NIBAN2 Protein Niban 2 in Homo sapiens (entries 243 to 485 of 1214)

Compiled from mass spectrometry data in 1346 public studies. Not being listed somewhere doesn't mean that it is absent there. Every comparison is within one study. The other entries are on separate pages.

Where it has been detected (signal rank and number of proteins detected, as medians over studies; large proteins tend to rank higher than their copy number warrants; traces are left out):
- SUM159PT cells — rank 740 of 5600 (5 studies, 490 to 1400)
- NCI-H660 cells — rank 960 of 9500 (1 study)
- MelJuSo cells — rank 700 of 5000 (2 studies, 490 to 910)
- pancreatic ductal adenocarcinoma cells — rank 380 of 1400 (1 study)
- DU145 cells — rank 780 of 6200 (2 studies, 620 to 940)
- pleura — rank 740 of 5500 (1 study)
- RD cells — rank 870 of 7700 (2 studies, 660 to 1100)
- pancreatic neuroendocrine neoplasm — rank 830 of 7000 (1 study)
- epithelium overlying fibroblastic foci — rank 500 of 2500 (1 study)
- PC-3 cells — rank 760 of 5800 (10 studies, middle half 590 to 810)
- monocyte-derived mature dendritic cells (Homo sapiens with Human alphaherpesvirus 2) — rank 620 of 3900 (1 study)
- DAOY cells — rank 770 of 5900 (2 studies, 700 to 840)
- gingival crevicular fluid (Homo sapiens with microbial community) — rank 500 of 2500 (1 study)
- microglia — rank 850 of 7200 (1 study)
- monocyte-derived mature dendritic cells — rank 630 of 3900 (1 study)
- small airway — rank 520 of 2600 (1 study)
- mature monocyte-derived dendritic cells — rank 620 of 3800 (1 study)
- KM12C cells — rank 840 of 6800 (1 study)
- melanoma — rank 870 of 7300 (3 studies, 450 to 1500)
- astrocytes — rank 640 of 4000 (3 studies, 510 to 840)
- A549 cells (Homo sapiens with Human adenovirus C serotype 5) — rank 760 of 5600 (1 study)
- HFE cells — rank 420 of 1700 (1 study)
- ES-2 cells — rank 710 of 4800 (1 study)
- colorectal tumor — rank 650 of 4000 (5 studies, 540 to 1200)
- SK-BR-3 cells — rank 760 of 5600 (3 studies, 610 to 1200)
- tear fluid — rank 530 of 2700 (6 studies, 240 to 700)
- coronary artery endothelial cells — rank 640 of 3900 (4 studies, 240 to 1000)
- A549 cells — rank 800 of 6200 (31 studies, middle half 650 to 1000)
- prostate — rank 700 of 4700 (2 studies, 500 to 910)
- MCF10A cells — rank 690 of 4500 (10 studies, middle half 430 to 750)
- SaOS-2 cells — rank 760 of 5400 (2 studies, 520 to 1000)
- pancreatic islets — rank 710 of 4700 (3 studies, 300 to 740)
- iPSC-derived astrocytes — rank 860 of 6800 (4 studies, 460 to 1300)
- HaCaT cells — rank 590 of 3200 (8 studies, middle half 400 to 640)
- nasal mucosa — rank 660 of 4000 (1 study)
- colon organoids — rank 600 of 3300 (3 studies, 360 to 910)
- LNCaP cells — rank 810 of 6000 (7 studies, 530 to 1400)
- Hs 578T cells — rank 790 of 5600 (2 studies, 590 to 980)
- SW1990 cells — rank 880 of 7000 (1 study)
- pancreatic stroma — rank 470 of 2000 (1 study)
- brown adipocytes — rank 580 of 3100 (1 study)
- A549 cells (Homo sapiens with Influenza A virus) — rank 890 of 7100 (4 studies, 650 to 1400)
- midbrain organoids — rank 840 of 6300 (1 study)
- myotubes — rank 530 of 2500 (3 studies, 280 to 1100)
- pancreatic duct-like organoids — rank 690 of 4200 (1 study)
- IGROV1 cells — rank 770 of 5200 (1 study)
- HFFF-TERT fibroblasts (Homo sapiens with Human betaherpesvirus 5) — rank 900 of 7000 (2 studies, 720 to 1100)
- placental villi — rank 610 of 3200 (1 study)
- LPS141 cells — rank 980 of 8200 (1 study)
- prostate tumor orthograft (Homo sapiens with Mus musculus) — rank 590 of 3000 (1 study)
- HT-1080 cells — rank 770 of 5000 (5 studies, 560 to 1300)
- tumor interstitial fluid — rank 520 of 2200 (1 study)
- SNU-423 cells — rank 890 of 6600 (1 study)
- proximal tubular epithelial cells — rank 880 of 6400 (1 study)
- carotid atherosclerotic plaque — rank 610 of 3000 (2 studies, 420 to 800)
- patient-derived tumoroids — rank 900 of 6600 (1 study)
- SW48 cells — rank 650 of 3400 (1 study)
- H292 cells — rank 460 of 1700 (1 study)
- pancreatic cancer cells — rank 880 of 6300 (3 studies, 600 to 1900)
- neuroepithelial stem cells — rank 640 of 3200 (1 study)
- saliva (microbial community with Homo sapiens) — rank 380 of 1100 (1 study)
- SW480 cells — rank 920 of 6700 (8 studies, middle half 720 to 1100)
- MKN45 cells — rank 560 of 2400 (1 study)
- ovarian clear cell carcinoma cells — rank 880 of 6100 (1 study)
- pancreatic ductal adenocarcinoma xenograft (Homo sapiens with Mus musculus) — rank 600 of 2800 (1 study)
- macrophages — rank 680 of 3600 (2 studies, 660 to 700)
- umbilical vein endothelial cells — rank 730 of 4100 (6 studies, 350 to 1100)
- iPSC-derived microglia — rank 790 of 4800 (4 studies, 510 to 1400)
- colorectal cancer organoids — rank 900 of 6200 (3 studies, 460 to 1100)
- iPSC-derived cardioids — rank 780 of 4600 (1 study)
- monocytes (Homo sapiens with Zika virus) — rank 610 of 2800 (1 study)
- colon mucosa — rank 700 of 3700 (4 studies, 660 to 820)
- SiHa cells — rank 440 of 1400 (1 study)
- SUIT-2.028 cells — rank 480 of 1700 (1 study)
- lung — rank 660 of 3200 (10 studies, middle half 600 to 750)
- T24 cells — rank 630 of 3000 (3 studies, 430 to 1400)
- HCC827 cells — rank 780 of 4500 (2 studies, 190 to 1400)
- Patu-T cells — rank 610 of 2800 (1 study)
- air-liquid interface bronchial epithelial cultures (Homo sapiens with Rhinovirus C) — rank 510 of 1900 (1 study)
- BeWo b30 cells — rank 740 of 4000 (1 study)
- A549 cells (Homo sapiens with Severe acute respiratory syndrome coronavirus 2) — rank 750 of 4100 (4 studies, 530 to 1100)
- epidermal keratinocytes — rank 640 of 2900 (3 studies, 390 to 2000)
- brain microvascular endothelial cells — rank 860 of 5300 (3 studies, 740 to 1000)
- breast tumor — rank 750 of 4100 (7 studies, 340 to 1100)
- NIH:OVCAR-3 cells — rank 830 of 4900 (1 study)
- HFFF2 cells (Homo sapiens with Human betaherpesvirus 5) — rank 980 of 6800 (1 study)
- lung alveoli — rank 490 of 1700 (1 study)
- tear fluid and conjunctival cells — rank 390 of 1100 (1 study)
- thrombus — rank 570 of 2300 (1 study)
- HPAC cells — rank 590 of 2400 (3 studies, 480 to 1100)
- trigeminal ganglion — rank 580 of 2300 (1 study)
- endometrial organoids — rank 390 of 1100 (1 study)
- hepatic stellate cells — rank 970 of 6400 (1 study)
- JHOC-5 cells — rank 1000 of 6900 (2 studies, 960 to 1000)
- MKN cells — rank 570 of 2200 (1 study)
- sonicate fluid — rank 640 of 2700 (1 study)
- craniopharyngioma — rank 730 of 3600 (1 study)
- 786-O cells — rank 530 of 1900 (2 studies, 470 to 590)
- EA.hy926 cells — rank 1100 of 7900 (2 studies, 840 to 1300)
- KM12SM cells — rank 1000 of 6700 (1 study)
- menstrual blood-derived mesenchymal stem cells — rank 440 of 1300 (1 study)
- pancreatic cancer cell lines — rank 740 of 3500 (1 study)
- ECRF24 cells — rank 720 of 3300 (1 study)
- colon — rank 820 of 4400 (7 studies, 600 to 1100)
- LNCaP AI cells — rank 1000 of 6700 (1 study)
- Capan-2 cells — rank 620 of 2400 (3 studies, 560 to 730)
- MEG-01 cells — rank 1100 of 7300 (2 studies, 1000 to 1100)
- HCC1937 cells — rank 810 of 4100 (1 study)
- Hs68 cells — rank 430 of 1200 (1 study)
- cultured cancer cells — rank 1200 of 8300 (1 study)
- diffuse intrinsic pontine glioma cells — rank 790 of 3800 (1 study)
- oral squamous cell carcinoma — rank 860 of 4600 (1 study)
- AC16 cells — rank 1000 of 6500 (2 studies, 770 to 1300)
- cultured breast cell line — rank 1100 of 6900 (1 study)
- inner limiting membrane — rank 340 of 670 (1 study)
- HMEC-1 cells — rank 750 of 3300 (1 study)
- maternal-fetal contact region — rank 450 of 1200 (1 study)
- RT-112 cells — rank 660 of 2600 (1 study)
- SNU-475 cells — rank 420 of 1000 (1 study)
- DLD-1 cells — rank 810 of 3800 (9 studies, middle half 720 to 900)
- liver metastasis — rank 1100 of 7000 (1 study)
- monocytes — rank 710 of 2900 (4 studies, 620 to 1000)
- melanoma tumor — rank 690 of 2700 (1 study)
- HPAF-II cells — rank 690 of 2700 (3 studies, 690 to 760)
- placenta — rank 530 of 1600 (3 studies, 400 to 550)
- epiretinal membrane — rank 450 of 1200 (1 study)
- MIA PaCa-2 cells — rank 960 of 5200 (11 studies, middle half 600 to 1400)
- Hs 766T cells — rank 650 of 2400 (2 studies, 540 to 770)
- skin dermal-epidermal junction — rank 400 of 920 (1 study)
- urinary bladder — rank 740 of 3100 (2 studies, 200 to 1300)
- HK-2 cells (Homo sapiens with Severe acute respiratory syndrome coronavirus 2) — rank 880 of 4300 (1 study)
- head and neck squamous cell carcinoma tumor — rank 1300 of 9200 (1 study)
- endothelial colony forming cells — rank 1200 of 8300 (1 study)
- hCMEC/D3 cells — rank 1000 of 5500 (2 studies, 730 to 1300)
- A431/CCKBR cells — rank 810 of 3500 (1 study)
- intestine — rank 700 of 2600 (1 study)
- thyroid gland — rank 860 of 4000 (3 studies, 450 to 1100)
- Caki-1 cells — rank 650 of 2200 (3 studies, 610 to 930)
- Panc 10.05 cells — rank 1000 of 5500 (1 study)
- medulloblastoma tumor — rank 1300 of 8300 (1 study)
- ileum — rank 830 of 3500 (1 study)
- H1944 cells — rank 720 of 2700 (1 study)
- A549-ACE2 cells (Homo sapiens with Severe acute respiratory syndrome coronavirus 2) — rank 1100 of 5700 (3 studies, 500 to 1700)
- tumor-associated macrophages — rank 950 of 4700 (2 studies, 260 to 1600)
- MDA-MB-435 cells — rank 630 of 2000 (1 study)
- HCT116 cells — rank 1000 of 5100 (34 studies, middle half 810 to 1300)
- placental villi (Homo sapiens with Zika virus) — rank 800 of 3200 (1 study)
- MCF-7 cells — rank 930 of 4400 (34 studies, middle half 640 to 1400)
- colon cancer cells — rank 1100 of 6100 (1 study)
- metastatic pancreatic ductal adenocarcinoma tumor — rank 1200 of 7000 (1 study)
- MNT-1 cells — rank 1100 of 5800 (2 studies, 790 to 1300)
- VCaP cells — rank 1100 of 6300 (2 studies, 860 to 1400)
- Ishikawa cells — rank 1000 of 5400 (2 studies, 900 to 1200)
- Caki-2 cells — rank 820 of 3300 (1 study)
- A431 cells — rank 1100 of 6200 (4 studies, 1000 to 1300)
- KM12 cells — rank 1100 of 5500 (2 studies, 520 to 1600)
- A549-ACE2 cells (Homo sapiens with Severe acute respiratory syndrome-related coronavirus) — rank 1100 of 5700 (1 study)
- UM-UC-3 cells — rank 920 of 4100 (2 studies, 800 to 1000)
- GSC456 glioblastoma stem cells — rank 1200 of 7000 (1 study)
- fibroblastic foci — rank 650 of 2000 (2 studies, 580 to 720)
- fibroblasts (Homo sapiens with Human betaherpesvirus 5) — rank 1200 of 6900 (1 study)
- 3D bone model — rank 840 of 3300 (1 study)
- glomeruli — rank 910 of 3800 (2 studies, 590 to 1200)
- 22Rv1 cells — rank 1100 of 5200 (7 studies, 460 to 2300)
- circulating osteoprogenitor cells — rank 790 of 2900 (1 study)
- granulosa cells — rank 940 of 4000 (4 studies, 360 to 1100)
- amniotic fluid cells — rank 620 of 1800 (3 studies, 480 to 660)
- 143B cells — rank 1000 of 4500 (1 study)
- spleen — rank 850 of 3200 (1 study)
- Panc-1 cells — rank 1100 of 5300 (7 studies, 790 to 1900)
- JSQ-3 cells — rank 860 of 3300 (1 study)
- alveoli — rank 560 of 1400 (1 study)
- pancreatic stellate cells — rank 790 of 2800 (2 studies, 640 to 940)
- A1847 cells — rank 1000 of 4400 (1 study)
- SUIT-2 cells — rank 720 of 2300 (2 studies, 710 to 740)
- A549-ACE2 cells — rank 1100 of 5700 (3 studies, 540 to 1900)
- PL45 cells — rank 770 of 2500 (1 study)
- NP/inner annulus fibrosus — rank 490 of 990 (1 study)
- AsPC-1 cells — rank 980 of 4000 (3 studies, 490 to 980)
- C-28/I2 cells — rank 960 of 3800 (1 study)
- OVCAR-3 cells — rank 1300 of 7300 (3 studies, 900 to 2700)
- hematopoietic stem cells — rank 920 of 3500 (1 study)
- lung airway cells — rank 600 of 1500 (1 study)
- adrenal medulla — rank 770 of 2400 (1 study)
- SW480 and SW620 cells — rank 950 of 3700 (1 study)
- SW620 cells — rank 1300 of 6500 (5 studies, 1000 to 2000)
- MEL202 R625G-DEG cells — rank 1400 of 7900 (1 study)
- pancreatic tumor stroma — rank 690 of 1900 (1 study)
- cytotrophoblast progenitor cells — rank 850 of 2900 (1 study)
- MD55A3 cells — rank 1400 of 7700 (1 study)
- KBM-7 cells — rank 1400 of 7500 (1 study)
- sputum — rank 740 of 2200 (2 studies, 200 to 1300)
- kidney tubulointerstitium — rank 1300 of 6800 (1 study)
- SK-N-SH cells (Homo sapiens with West Nile virus) — rank 900 of 3200 (1 study)
- Calu-3 cells — rank 1400 of 7400 (2 studies, 1100 to 1600)
- iPSC-derived retinal pigment epithelium — rank 1400 of 7600 (1 study)
- vestibular schwannoma — rank 370 of 530 (1 study)
- SK-N-SH cells — rank 930 of 3300 (1 study)
- oral squamous cell carcinoma tissue — rank 660 of 1700 (1 study)
- T47D cells — rank 1100 of 4300 (8 studies, middle half 700 to 1200)
- AGS cells — rank 1200 of 5300 (3 studies, 990 to 1200)
- carotid artery — rank 760 of 2200 (1 study)
- PC-3 and PC-3M cells — rank 840 of 2600 (1 study)
- HMC3 cells — rank 1500 of 8100 (2 studies, 980 to 2000)
- KURAMOCHI cells — rank 1200 of 5100 (1 study)
- upper respiratory tract swabs (Homo sapiens with Severe acute respiratory syndrome coronavirus 2) — rank 570 of 1200 (1 study)
- bile duct — rank 1100 of 4600 (1 study)
- glioblastoma stem cells — rank 900 of 2900 (2 studies, 610 to 1200)
- alveolar type 2 epithelial cells — rank 850 of 2600 (1 study)
- SK-N-SH cells (Homo sapiens with Japanese encephalitis virus) — rank 940 of 3200 (1 study)
- BT-20 cells — rank 1300 of 6000 (2 studies)
- OVCAR-8 cells — rank 1300 of 6000 (3 studies, 1100 to 1600)
- HPDE cells — rank 860 of 2500 (1 study)
- ACHN cells — rank 1000 of 3400 (1 study)
- HEL cells — rank 1300 of 5500 (1 study)
- decidua — rank 740 of 1900 (1 study)
- rectal cancer — rank 1100 of 4000 (1 study)
- RH36 cells — rank 1100 of 4300 (1 study)
- 2102Ep cells — rank 990 of 3200 (1 study)
- medulloblastoma — rank 1500 of 7700 (2 studies, 1200 to 1800)
- NCI-H838 cells — rank 980 of 3100 (1 study)
- MCF7-TR cells — rank 630 of 1300 (1 study)
- Caco-2 cells (Homo sapiens with Severe acute respiratory syndrome coronavirus 2) — rank 1300 of 5100 (4 studies, 690 to 1500)
- H4 neuroglioma cells — rank 1000 of 3500 (1 study)
- SF188 cells — rank 930 of 2800 (1 study)
- bronchoalveolar lavage fluid — rank 790 of 2000 (3 studies, 640 to 990)
- NCI-H2030 cells — rank 1400 of 6500 (2 studies, 1400 to 1500)
- MDA-MB-436 cells — rank 720 of 1600 (1 study)
- MO3.13 cells — rank 1000 of 3200 (1 study)
- arterial media — rank 470 of 670 (1 study)
- infrarenal aorta — rank 880 of 2300 (1 study)
- aortic valve — rank 1100 of 3800 (1 study)
- thoracic aorta — rank 1500 of 6800 (1 study)
- retinal pigment epithelium — rank 1500 of 7100 (1 study)
- jejunal enteroids — rank 1500 of 6700 (1 study)
- breast cell lines — rank 880 of 2300 (1 study)
- paraganglioma — rank 1100 of 3500 (1 study)
- BT12 cells — rank 890 of 2400 (1 study)
- blood — rank 1100 of 3400 (1 study)
- UMRC-2 cells — rank 900 of 2400 (1 study)
- mature scar — rank 690 of 1400 (1 study)
- ileal surface epithelium — rank 600 of 1100 (1 study)
- tonsil — rank 1100 of 3600 (2 studies, 980 to 1200)